**EGM_09792 SGNH hydrolase-type esterase domain-containing protein in Macaca fascicularis**

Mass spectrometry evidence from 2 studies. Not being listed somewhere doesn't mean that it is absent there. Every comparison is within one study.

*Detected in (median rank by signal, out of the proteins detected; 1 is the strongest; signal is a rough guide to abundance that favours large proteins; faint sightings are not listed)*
spinal cord — no. 610 of 5200 (1 study)
cerebral cortex — no. 820 of 5300 (1 study)
liver — no. 1400 of 4300 (1 study)